# Small molecules identified by library matching in gill filaments of the deep-sea mussel Bathymodiolus puteoserpentis

Gill filaments were taken from Bathymodiolus puteoserpentis, a mussel from deep-sea hydrothermal vents whose gill epithelial cells house intracellular chemosynthetic bacteria that oxidize sulfur compounds and methane. The tissue was extracted and analysed by liquid chromatography with tandem mass spectrometry, and compounds were named by matching their fragment spectra against reference libraries. The material therefore combines host tissue with its bacterial symbionts.

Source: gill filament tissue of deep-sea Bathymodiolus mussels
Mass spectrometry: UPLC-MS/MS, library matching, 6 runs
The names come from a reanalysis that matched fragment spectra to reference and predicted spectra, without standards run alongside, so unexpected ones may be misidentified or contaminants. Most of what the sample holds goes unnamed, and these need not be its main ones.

| metabolite | runs seen in |
| --- | --- |
| Arginine | 6/6 |
| Glycerophosphocholine | 5/6 |
| C2:0 N-Acyl 5-aminovaleric acid | 3/6 |
| N-Formylkynurenine | 3/6 |
| Riboflavin | 3/6 |
| Trp-Gly | 3/6 |
| Tyrosine | 3/6 |
| Pantothenic acid | 2/6 |
| Tyr-C8:0 | 2/6 |

Matched compounds include amino acids (arginine, tyrosine), the phospholipid breakdown product glycerophosphocholine, the B vitamins riboflavin and pantothenic acid, and N-formylkynurenine, the first intermediate of tryptophan breakdown. Library matching picks up only a small fraction of the metabolites present, so major metabolites can be missed, and N-acyl amino acid and dipeptide names are tentative.